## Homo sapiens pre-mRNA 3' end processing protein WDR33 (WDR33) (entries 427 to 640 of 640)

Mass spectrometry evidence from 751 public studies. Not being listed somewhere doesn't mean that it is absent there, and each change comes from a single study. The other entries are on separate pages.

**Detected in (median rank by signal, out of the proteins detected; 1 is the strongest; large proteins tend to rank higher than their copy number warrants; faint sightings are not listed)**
- AC16 cells (Homo sapiens with Severe acute respiratory syndrome coronavirus 2) | no. 3000 of 4400 (1 study)
- brain organoids (Homo sapiens with Oropouche virus) | no. 3300 of 5200 (1 study)
- colon | no. 3500 of 5800 (2 studies, 2800 to 4300)
- Huh7 xenograft tumor (Homo sapiens with Mus musculus) | no. 3100 of 4400 (1 study)
- head and neck squamous cell carcinoma tumor | no. 4400 of 9200 (1 study)
- HFF-1 cells (Homo sapiens with Human betaherpesvirus 5) | no. 3300 of 5100 (1 study)
- cancer-associated fibroblasts | no. 3900 of 6700 (2 studies, 3000 to 4700)
- CaOV3 cells | no. 3400 of 5000 (1 study)
- transplanted colon organoids | no. 3900 of 6700 (1 study)
- dermal fibroblasts | no. 3600 of 5800 (5 studies, 1700 to 4800)
- AMO-1 cells | no. 3500 of 5300 (1 study)
- SCaBER cells | no. 3500 of 5400 (1 study)
- N/TERT keratinocytes | no. 3300 of 4700 (1 study)
- NT2-D1 cells | no. 3300 of 4800 (1 study)
- EGI-1 cells | no. 3700 of 5800 (1 study)
- Capan-2 cells | no. 3400 of 4900 (1 study)
- tonsil | no. 3400 of 5000 (1 study)
- dentate gyrus | no. 3400 of 4900 (1 study)
- HFFF-TERT fibroblasts (Homo sapiens with human cytomegalovirus) | no. 3700 of 5800 (1 study)
- H4 cells | no. 3500 of 5100 (1 study)
- soleus muscle | no. 3800 of 5800 (1 study)
- iPSC-derived retinal pigment epithelium | no. 4300 of 7600 (1 study)
- craniopharyngioma | no. 3700 of 5300 (1 study)
- iPSC-derived dopaminergic neurons | no. 4800 of 8800 (1 study)
- astrocytes (Homo sapiens with Human immunodeficiency virus 1 with Severe acute respiratory syndrome coronavirus 2) | no. 3800 of 5600 (1 study)
- umbilical vein endothelial cells | no. 4200 of 6300 (2 studies, 3800 to 4600)
- MelJuSo cells | no. 4300 of 6700 (1 study)
- liver spheroids | no. 4100 of 5900 (1 study)
- melanoma | no. 4600 of 7400 (2 studies, 4100 to 5200)
- kidney tubulointerstitium | no. 4500 of 6800 (1 study)
- exocrine pancreas | no. 4700 of 6700 (1 study)
- articular chondrocytes | no. 5000 of 7200 (1 study)
- microglia | no. 5000 of 7200 (1 study)
- prefrontal cortex | no. 6000 of 8500 (1 study)

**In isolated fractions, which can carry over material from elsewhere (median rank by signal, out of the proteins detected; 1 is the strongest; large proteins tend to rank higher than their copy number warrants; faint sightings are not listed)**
- Huh7 cells, nucleus | no. 250 of 4200 (1 study)
- HEK293 cells, chromatin | no. 400 of 4500 (1 study)
- HAP1 cells, nucleus | no. 320 of 2400 (1 study)
- RPE1 cells, chromatin | no. 480 of 4600 (1 study)
- U2OS cells, chromatin | no. 460 of 3600 (2 studies, 300 to 610)
- HCT116 cells, nucleus | no. 520 of 2500 (2 studies, 510 to 530)
- REH cells, nucleus | no. 390 of 1400 (1 study)
- HEK293F cells, nucleus | no. 790 of 5100 (1 study)
- KBM-7 cells, chromatin | no. 670 of 3200 (1 study)
- HEK293 cells, exported nanoparticle-condensate complexes | no. 600 of 2500 (1 study)
- HEK293T cells, mitochondria | no. 640 of 2700 (1 study)
- foreskin fibroblasts, nucleus | no. 840 of 4500 (1 study)
- fibroblasts, nucleus | no. 1200 of 6600 (1 study)
- HEK293 cells, Sarkosyl-soluble fraction | no. 820 of 3300 (1 study)
- fibroblasts, nucleus (Homo sapiens with Murine respirovirus) | no. 1200 of 6600 (1 study)
- H1299 cells, nuclear inclusions | no. 950 of 3300 (1 study)
- metastatic melanoma tissue, extracellular vesicles | no. 1400 of 6000 (1 study)
- HEK293T cells, microsomes | no. 1500 of 6400 (1 study)

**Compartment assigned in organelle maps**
- nucleus | U2OS cells, NCI-H1568 cells, NCI-H1975 cells, NCI-H2009 cells, NCI-H727 cells, Flp-In 293 cells, HEK293 cells, SGBS preadipocytes, iNeurons

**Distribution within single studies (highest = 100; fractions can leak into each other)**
- induced pluripotent stem cells 100, embryoid bodies 82, foreskin fibroblasts 49
- induced pluripotent stem cells 100, RKO cells 67, HT-29 cells 53
- Mono-Mac-6 cells 100, Kasumi-1 cells 98, EOL-1 cells 96, MM6 cells 94, down to ML-2 cells 50
- induced pluripotent stem cells 100, iPSC-derived endothelial cells 29, HUVEC 29
- Huh7 cells 100, SNU-387 cells 74, Hep3B cells 69, HepG2 cells 69, down to HLE cells 43
- MIA PaCa-2 cells 100, HPAC cells 50, Panc 10.05 cells 50, PANC-1 cells 44, down to SW1990 cells 37
- U2OS cells 100, HEK293 cells 83, MCF7 cells 52, LNCaP cells 48, down to GAMG cells 19
- Huh7 cells 100, SNU-387 cells 73, Hep3B cells 69, HepG2 cells 69, down to HLE cells 42
- IGROV1 cells 100, NIH:OVCAR-3 cells 74, A2780 cells 71, ES-2 cells 70, down to CaOV3 cells 33
- fractions of neural stem cells: nucleus 100, whole 39, cytosol 29

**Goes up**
- extracellular vesicles isolated from the interstitium of human colon tissue | colon tumour vs non-tumour mucosa | 1.9x (n=10)
- colon tissue from colorectal cancer patients | colorectal cancer tumor vs adjacent normal tissue | 1.7x (n=45)
- human HFF-1 foreskin fibroblasts | HCMV infection (48 h) vs mock, in wild-type cells | 1.6x (n=4)
- human HFF-1 foreskin fibroblasts | HCMV infection (72 h) vs mock, in wild-type cells | 1.5x (n=4)
- human HFF-1 foreskin fibroblasts | HCMV infection (72 h) vs mock, in ZAP knockout cells | 1.7x (n=4)
- human HT-29 colorectal adenocarcinoma cells | 25 µM mitragynine (24 h) vs DMSO vehicle | 2.1x (n=5)
- human HT-29 colorectal adenocarcinoma cells | 50 µM mitragynine (24 h) vs DMSO vehicle | 1.5x (n=5)
- human induced pluripotent stem cells 201B7 vs human dermal fibroblasts HDF1388 in culture | iPSC 201B7 vs parental dermal fibroblasts | 3.2x (n=3)
- human Ff-I01 iPSCs differentiated into hepatocyte-like cells in 2D culture | day 7 of differentiation vs day 0 iPSCs | 1.9x (n=3)
- human Ff-I01 iPSCs differentiated into hepatocyte-like cells in 2D culture | day 9 of differentiation vs day 0 iPSCs | 1.5x (n=3)
- liver tissue from patients with hepatocellular carcinoma | hepatocellular carcinoma tumor vs adjacent non-tumor tissue | 2.2x (n=124)
- patient-derived SU-DIPGXIII diffuse midline glioma cells | FB23-2 (8 µM, 24 h) vs DMSO | 1.7x (n=3)

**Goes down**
- human 22Rv1 prostate cancer cells vs human RWPE-1 benign prostate epithelial cells | 22Rv1 prostate cancer cells vs benign RWPE-1 cells, both in MEM | 1.7x (n=3)
- human A549 lung carcinoma cells | PRDX6 knockdown vs control siRNA | quantified only in Control (n=3)
- chromatin fraction of human BLaER1 cells | 24 h after induction vs uninduced, both DMSO vehicle | 1.7x (n=3)
- human BT-549 breast cancer cells vs human MCF-10A breast epithelial cells | BT-549 triple-negative breast cancer cells vs non-tumorigenic MCF-10A cells | 1.6x (n=9)
- human cerebral organoids derived from stem cells | day 70 vs day 0 of differentiation | 1.5x (n=4)
- human cerebral organoids derived from stem cells | day 120 vs day 0 of differentiation | 1.7x (n=4)
- 10-week cortical organoids differentiated from human induced pluripotent stem cells vs human induced pluripotent stem cells (UCLiOO017-A-1 line) | cortical organoids (IDMA medium) vs undifferentiated iPSCs | 4.5x (n=3)
- 10-week cortical organoids differentiated from human induced pluripotent stem cells vs human induced pluripotent stem cells (UCLiOO017-A-1 line) | cortical organoids (BrainPhys medium) vs undifferentiated iPSCs | 18x (n=3)
- human neocortex-derived neuroepithelial stem cell cultures | 120 days of differentiation vs undifferentiated stem cells | 2.2x (n=2)
- patient-derived GNS166 glioma stem cells cultured as adherent neural stem cell cultures | 5 µM FRB44 vs untreated | 1.8x (n=4)
- patient-derived GNS166 glioma stem cells cultured as adherent neural stem cell cultures | 5 µM FRB56 vs untreated | 1.9x (n=4)
- human HEK293T cells | cysteine-free medium vs complete medium (24 h) | 1.7x (n=4)
- human HEK293T cells | MG132 vs DMSO in cysteine-free medium | 1.6x (n=4)
- human hiPSC-derived Ngn2-induced neurons vs human hiPSCs | Ngn2-induced neurons (18 days) vs hiPSCs | 1.8x (n=2)
- H9 human embryonic stem cells differentiating into induced neurons by NGN2 induction | day 2 vs day 0 of neuronal differentiation | 1.7x (n=2)
- H9 human embryonic stem cells differentiating into induced neurons by NGN2 induction | day 4 vs day 0 of neuronal differentiation | 1.7x (n=2)
- H9 human embryonic stem cells differentiating into induced neurons by NGN2 induction | day 6 vs day 0 of neuronal differentiation | 1.6x (n=2)
- H9 human embryonic stem cells differentiating into induced neurons by NGN2 induction | day 8 vs day 0 of neuronal differentiation | 2x (n=2); this study has 2 more such comparisons
- human iPSC-derived cells carrying doxycycline-inducible NGN2, cultured feeder-free | day 7 of neuronal induction vs undifferentiated iPSCs | 2.7x (n=3)
- human iPSC-derived cells carrying doxycycline-inducible NGN2, cultured feeder-free | day 14 of neuronal induction vs undifferentiated iPSCs | 3.3x (n=3)
- human iPSC-derived cardiomyocytes | day 60 vs day 5 of maturation, wild type | 4.3x (n=3)
- human iPSC-derived cardiomyocytes | day 60 vs day 5 of maturation, cTnC D65A mutant | 3.3x (n=3)
- human iPSC-derived endothelial cells vs human induced pluripotent stem cells | iPSC-derived endothelial cells (day 21) vs undifferentiated iPSCs | 3x (n=3)
- human induced pluripotent stem cells differentiated into keratinocytes in culture | day 17 of differentiation vs day 0 | 1.6x (n=5)
- human KOLF2.1J iPSCs differentiated into neurons in culture | day 7 of neuronal differentiation vs undifferentiated iPSCs | 1.5x (n=5)
- human KOLF2.1J iPSCs differentiated into neurons in culture | day 10 of neuronal differentiation vs undifferentiated iPSCs | 2.1x (n=5)
- human KOLF2.1J iPSCs differentiated into neurons in culture | day 14 of neuronal differentiation vs undifferentiated iPSCs | 2.9x (n=5)
- human KOLF2.1J iPSCs differentiated into neurons in culture | day 21 of neuronal differentiation vs undifferentiated iPSCs | 3.7x (n=5)
- human KOLF2.1J iPSCs differentiated into neurons in culture | day 28 of neuronal differentiation vs undifferentiated iPSCs | 3.8x (n=5)
- human Ff-I01 iPSCs differentiated into hepatocyte-like cells in 2D culture | day 21 of differentiation vs day 0 iPSCs | 1.5x (n=3)
- human LNCaP prostate cancer cells vs human RWPE-1 benign prostate epithelial cells | LNCaP prostate cancer cells vs benign RWPE-1 cells, both in MEM | 1.7x (n=3)
- human MDA-MB-231 triple-negative breast cancer cells | cisplatin-resistant vs cisplatin-sensitive | 1.8x (n=3)
- human MDA-MB-231 breast cancer cells | palbociclib (7 days) vs DMSO, in serum-containing medium | 1.5x (n=2)
- human MDA-MB-231 breast cancer cells | palbociclib (7 days) vs DMSO, serum-free medium for the last 24 h | 1.4x (n=3)
- human MDA-MB-231 breast cancer cells vs human MCF-10A breast epithelial cells | MDA-MB-231 triple-negative breast cancer cells vs non-tumorigenic MCF-10A cells | 1.5x (n=9)
- human OV231 ovarian cancer cells | wheldone (1 µM, 24 h) vs DMSO | 1.8x (n=3)
- human PC3 prostate cancer cells vs human RWPE-1 benign prostate epithelial cells | PC3 prostate cancer cells vs benign RWPE-1 cells, both in MEM | 1.5x (n=3)
- human ReNcell neural stem cells differentiated into neurons | day 18 vs day 0 of neuronal induction, 2D culture | 1.9x (n=2)
- human RPE1 cells arrested in G1 with palbociclib | palbociclib alone (enlarged) vs palbociclib plus Torin1 for 6 days | 1.3x (n=3)
- human SH-SY5Y neuroblastoma cells | FT671 vs DMSO, undifferentiated | 1.7x (n=3)
- human THP-1 cells | Semliki Forest virus infection vs mock | 2.3x (n=4)
- human WI-38 fibroblast cells | aging vs control | 1.9x

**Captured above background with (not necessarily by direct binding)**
- anti-HA pull-downs from human A549 cells expressing HA-tagged viral proteins | HA-SARS-CoV ORF9b pull-down vs control pull-down | 6.4x (n=4)
- streptavidin pull-downs of biotinylated proteins from human AD-293 cells transiently expressing BirA* fusions, grown with biotin | BirA*-TLK2 pull-down vs BirA* alone | 3.1x (n=9)
- immunoprecipitates from cultured human cells carrying a control Renilla sgRNA | DHX15 pull-down vs control IgG | 2.5x (n=3)
- streptavidin pull-downs of biotinylated proteins from fixed human cultured cells | XIST RNA FISH+ labeling vs control | 2.1x (n=3)
- streptavidin BioID pull-downs from human HEK293 T-REx Flp-In cells | BirA*-ALKBH5 pull-down vs BirA* alone | 2.2x (n=3)
- streptavidin BioID pull-downs from human HEK293 T-REx Flp-In cells | BirA*-CAPAM pull-down vs BirA* alone | 2x (n=3)
- streptavidin BioID pull-downs from human HEK293 T-REx Flp-In cells | BirA*-CAPAM pull-down vs NLS-BirA* | 2.5x (n=3)
- lncRNA RAP-MS pull-downs from human foreskin fibroblasts lytically infected with HCMV Toledo | RNA1.2 sense probe vs antisense probe | quantified only in RNA1.2 sense (n=2)
- lncRNA RAP-MS pull-downs from human foreskin fibroblasts lytically infected with HCMV Toledo | RNA4.9 sense probe vs antisense probe | quantified only in RNA4.9 sense (n=2)
- streptavidin pull-downs from human HCT116 cells | ZC3H4-TurboID pull-down vs wild-type control pull-down | 2x (n=5)
- APEX proximity-labelling streptavidin pull-downs from human HEK293 cells expressing mu-opioid receptor | EYA4-APEX vs cytosolic APEX | 6x (n=3)
- streptavidin pull-downs of biotinylated proteins from human HEK293 Flp-In T-REx cells expressing FLAG-TurboID constructs | full-length RNPS1-TurboID vs NLS-TurboID control | 10x (n=4)
- streptavidin pull-downs of biotinylated proteins from human HEK293 Flp-In T-REx cells expressing FLAG-TurboID constructs | RNPS1 C-terminal deletion-TurboID vs NLS-TurboID control | 3.3x (n=4)
- streptavidin pull-downs of biotinylated proteins from human HEK293 Flp-In T-REx cells expressing Myc-UltraID constructs | full-length RNPS1-UltraID vs NLS-UltraID control | quantified only in RNPS1 full-length (n=4)
- anti-FLAG pull-downs from human Flp-In T-REx HEK-293 cells expressing BirA-FLAG-GATAD1 | GATAD1 S102P pull-down vs non-induced control | 2.2x (n=3)
- pull-downs with recombinant K57A-Rlig1 from lysates of human HEK293 Rlig1-knockout cells vs pull-downs with beads alone from lysates of human HEK293 Rlig1-knockout cells | K57A-Rlig1 pull-down vs bead control, menadione-treated cells | 2.7x (n=3)
- anti-GFP co-IPs from human HEK293T cells expressing eGFP-tagged proteins | P525L eGFP-FUS co-IP vs FLAG-eGFP control co-IP | 5.1x (n=3)
- streptavidin pull-downs of biotinylated proteins from human HEK293T cells | N-terminal BirA-PAX3-FOXO1 proximity labelling vs BirA alone | 3.6x (n=4)
- streptavidin pull-downs of biotinylated proteins from human HEK293T cells | C-terminal BirA-PAX3-FOXO1 proximity labelling vs BirA alone | 7.1x (n=4)
- human 293T cells | organic solvent extraction followed by Ti4+-IMAC capture vs total cell lysate | 27x (n=3)
- human 293T cells | organic solvent extraction of cross-linked nucleic acid-protein complexes vs total cell lysate | 9.6x (n=3)
- streptavidin pull-downs of biotinylated proteins from human HEK293T cells expressing BioID-Myc constructs | BioID-Myc-EYA4 pull-down vs BioID-Myc alone | 4.8x (n=4)
- streptavidin pull-downs from human 293T cells expressing TurboID | TurboID-FOXD1 pull-down vs TurboID alone | 5.8x (n=3)
- BioID streptavidin pull-downs from human HEK293T cells | TRMT112-BirA* pull-down vs BirA* alone | 4.2x (n=5)
- BioID streptavidin pull-downs from human HEK293T cells | TRMT112-BirA* pull-down vs eGFP-BirA* | 8.7x (n=5)
- anti-GFP pull-downs from human HEK293T cells expressing EGFP-RBM10 vs anti-GFP pull-downs from human HEK293T cells expressing EGFP | EGFP-RBM10 pull-down vs EGFP alone, both untreated | quantified only in RBM10 untreated (n=3)
- anti-HA pull-downs from human HEK293T cells | HA-NS1 (F103/M106, G184) pull-down vs untransfected control | 150x (n=4)
- anti-HA pull-downs from human HEK293T cells | full-length HA-NS1 (PR8, S103/I106, G184) pull-down vs untransfected control | 12x (n=4)
- anti-HA pull-downs from human HEK293T cells | full-length HA-NS1 (F103/M106, G184) pull-down vs untransfected control | 210x (n=4)
- anti-FLAG pull-downs from nuclear extract of human induced pluripotent stem cells | MBD3-3xFLAG pull-down vs untagged control pull-down | quantified only in MBD3-FLAG (n=3)
- RIME pull-downs from human MCF-7 cells | TRIM24 pull-down vs IgG | 3.9x (n=4)
- RIME pull-downs from human MCF7 cells | anti-ER pull-down vs rabbit IgG, both DMSO-treated | 9.5x (n=4)
- RIME pull-downs from human MCF7 cells | anti-ER pull-down vs rabbit IgG, both Nutlin-treated | 12x (n=4)
- anti-GFP pull-downs from human MDA-MB-231 cells expressing SRSF7-GFP vs anti-GFP pull-downs from human MDA-MB-231 cells expressing GFP | SRSF7-GFP pull-down vs GFP alone, both with DMSO-free untreated cells | 2.7x (n=4)
- anti-IgG, anti-CXXC1 and anti-SETD1 immunoprecipitations from human multiple myeloma cells | CXXC1 pull-down vs IgG control | 10x (n=4)
- RIME pull-downs from human OCI-Ly7 lymphoma cells | anti-PCGF6 pull-down vs rabbit IgG, DMSO-treated cells | 4.6x (n=4)
- nuclear anti-HSL immunoprecipitates from human preadipocytes vs nuclear anti-IgG immunoprecipitates from human preadipocytes | nuclear HSL immunoprecipitation vs IgG control | 200x (n=3)
- pull-downs from human TREx-BCBL1-RTA B cell lymphoma cells latently infected with KSHV | anti-SFPQ pull-down vs IgG pull-down, latent cells | 4.7x (n=2)
- streptavidin pull-downs from human U2OS cells expressing myc-BirA* constructs | myc-BirA*-TLE3 proximity labelling vs myc-BirA* alone | 2.3x (n=2)
- streptavidin pull-downs from human U2OS Flp-In T-REx cells expressing TurboID fusions, induced with tetracycline for 24 h | TurboID-Δ133p53β pull-down vs TurboID alone | 2x (n=3)

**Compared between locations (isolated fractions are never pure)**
- Homo sapiens CD4+ T cells | nucleus vs cytosol, resting cells | 7.1x higher (n=3)
- Homo sapiens cultured cells | nucleus vs cytoplasm in mock-infected cells | 130x higher (n=4)
- conditioned medium of human DiFi colorectal cancer cells | exomeres vs extracellular vesicle pellet, 2D culture | quantified only in EV pellet 2D (n=3)
- conditioned medium of human DiFi colorectal cancer cells | supermeres vs extracellular vesicle pellet, 2D culture | quantified only in EV pellet 2D (n=3)
- Homo sapiens | fibroblasts vs embryonic stem cells | 1.6x lower (n=3)
- Homo sapiens | fibroblasts vs iPSCs | 2x lower (n=3)
- Homo sapiens | foreskin fibroblasts vs H9 embryonic stem cells | 1.5x lower (n=3)
- Homo sapiens | foreskin fibroblasts vs HS980 embryonic stem cells | 1.5x lower (n=3)
- Homo sapiens foreskin fibroblasts | nuclear vs cytoplasmic fraction, mock-infected | 29x higher (n=3)
- Homo sapiens | HT-29 cells vs iPSCs | 1.8x lower (n=3)
- Homo sapiens | HUVECs vs iPSCs | 3.1x lower (n=3)
- Homo sapiens iPSC-derived cortical neurons | neurites vs somata, wild-type ZNF804A | 2.5x lower (n=5)
- Homo sapiens | KURAMOCHI vs NIHOVCAR3 cells | 1.9x lower (n=6)
- Homo sapiens | liver sinusoidal endothelial cells vs hepatocytes | 7.8x higher (n=3)
- human neural stem cells | nucleus vs whole cell input | 2.6x higher (n=4)
- human neural stem cells | nucleus vs cytosol | 3.5x higher (n=4)
- Homo sapiens | RKO cells vs iPSCs | 1.5x lower (n=3)
- Homo sapiens | SCC-25 cells vs HSC-6 cells | 3.1x lower (n=3)

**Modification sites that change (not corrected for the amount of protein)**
- K46 acetylation (Q9C0J8): human HAP1 cells | MS-275 (3 µM, 24 h) vs untreated | 1.3x lower (n=3)
- K46 acetylation (Q9C0J8): human JJN3 multiple myeloma cells | KANSL2 knockout vs wild type | 1.6x higher (n=4)
- S1210 phosphorylation (Q9C0J8): differentiated human SGBS adipocytes at day 12 | 2 µM rosiglitazone vs solvent control | 2.3x higher (n=4)
- S1219 phosphorylation (Q9C0J8): human BL-2 Burkitt lymphoma cells | 30 min anti-IgM stimulation vs unstimulated, both with DMSO solvent | 1.6x higher (n=2)
- S1219 phosphorylation (Q9C0J8): human BT-474 cells | 10% serum (10 min) vs untreated | 2.8x higher (n=4)
- S1219 phosphorylation (Q9C0J8): human cardiac myocytes (HCM) in culture | 10% serum (10 min) vs untreated | 14x higher (n=4)
- S1219 phosphorylation (Q9C0J8): human DLD-1 cells | 10% serum (10 min) vs untreated | 18x higher (n=4)
- S1219 phosphorylation (Q9C0J8): human HaCaT cells | 10% serum (10 min) vs untreated | 25x higher (n=4)
- S1219 phosphorylation (Q9C0J8): human hepatocellular carcinoma cells, phosphopeptide-enriched | glucagon vs vehicle | 8.5x higher (n=4)
- S1219 phosphorylation (Q9C0J8): human MIA PaCa-2 cells | 10% serum (10 min) vs untreated | 3.6x higher (n=4)
- S1219 phosphorylation (Q9C0J8): human ML-1 cells | 10% serum (10 min) vs untreated | 4.1x higher (n=4)
- S1219 phosphorylation (Q9C0J8): human OVCAR5 ovarian cancer cells | cisplatin for 24 h vs untreated, V5 control cells | 1.8x lower (n=4)
- S1219 phosphorylation (Q9C0J8): human skin-derived mast cells cultured from skin | SCF (8 min) vs untreated | quantified only in SCF 8 min (n=3)
- S1219 phosphorylation (Q9C0J8): human skin-derived mast cells cultured from foreskin tissue | SCF (8 min) vs untreated | quantified only in SCF 8 min (n=3)
- S1279 phosphorylation (Q9C0J8): human cardiac myocytes (HCM) in culture | 10% serum (10 min) vs untreated | 2.5x higher (n=4)
- S1279 phosphorylation (Q9C0J8): human DLD-1 cells | 10% serum (10 min) vs untreated | 1.7x higher (n=4)
- S1279 phosphorylation (Q9C0J8): human HaCaT cells | 10% serum (10 min) vs untreated | 2.4x higher (n=4)
- S1279 phosphorylation (Q9C0J8): human pancreatic tissue | pancreatic tumor vs non-tumor tissue | 2x higher (n=15)
- S1279 phosphorylation (Q9C0J8): differentiated human SGBS adipocytes at day 12 | 2 µM rosiglitazone vs solvent control | 2.8x higher (n=4)
- S1279 phosphorylation (Q9C0J8): differentiated human SGBS adipocytes at day 12 vs human SGBS preadipocytes | differentiated adipocytes (solvent) vs preadipocytes | 2.6x lower (n=4)
- S1279 phosphorylation (Q9C0J8): human skin-derived mast cells cultured from skin | SCF (30 min) vs untreated | quantified only in SCF 30 min (n=3)
- S1279 phosphorylation (Q9C0J8): human skin-derived mast cells cultured from foreskin tissue | SCF (30 min) vs untreated | quantified only in SCF 30 min (n=3)
- S1279 phosphorylation (Q9C0J8): human SU-DHL-4 cells | additional 10% serum (10 min) vs untreated | 2.3x higher (n=4)
- S1279 phosphorylation (Q9C0J8): human SW-480 colorectal adenocarcinoma cells | LB-100 (4 µM, 12 h) vs untreated | 1.7x higher (n=4)
- S7 phosphorylation (Q9C0J8): human 5637 bladder cancer cells | hypoxia and glucose deprivation vs normoxia and glucose-replete | 2.1x lower (n=3)
- S7 phosphorylation (Q9C0J8): human BT-474 cells | 10% serum (10 min) vs untreated | 1.7x lower (n=4)
- S7 phosphorylation (Q9C0J8): human cardiac myocytes (HCM) in culture | 10% serum (10 min) vs untreated | 2.3x lower (n=4)
- S7 phosphorylation (Q9C0J8): human ML-1 cells | 10% serum (10 min) vs untreated | 2.3x lower (n=4)
- S7 phosphorylation (Q9C0J8): human OVCAR5 ovarian cancer cells | cisplatin for 24 h vs untreated, V5 control cells | 1.9x lower (n=4)
- S7 phosphorylation (Q9C0J8): human OVCAR5 ovarian cancer cells | cisplatin for 24 h vs untreated, V5-CT45 cells | 2.8x lower (n=4)
- S7 phosphorylation (Q9C0J8): human SW-480 colorectal adenocarcinoma cells | LB-100 (4 µM, 12 h) vs untreated | 2.2x lower (n=4)
- T1166 phosphorylation (Q9C0J8): human BT-474 cells | 10% serum (10 min) vs untreated | 6x higher (n=4)
- T1166 phosphorylation (Q9C0J8): human retinal pigment epithelial cells | USP7 inhibitor (2 h) vs untreated | 1.4x higher (n=3)
- T1166 phosphorylation (Q9C0J8): human retinal pigment epithelial cells | USP7 inhibitor (4 h) vs untreated | 1.5x higher (n=2)
- T1166 phosphorylation (Q9C0J8): human retinal pigment epithelial cells | okadaic acid vs untreated | 2.4x higher (n=3)
- T907 phosphorylation (Q9C0J8): human cardiac myocytes (HCM) in culture | 10% serum (10 min) vs untreated | 7.9x higher (n=4)
- T907 phosphorylation (Q9C0J8): human DLD-1 cells | 10% serum (10 min) vs untreated | 12x higher (n=4)
- T907 phosphorylation (Q9C0J8): human HaCaT cells | 10% serum (10 min) vs untreated | 4.4x higher (n=4)
- T907 phosphorylation (Q9C0J8): human ML-1 cells | 10% serum (10 min) vs untreated | 7.6x higher (n=4)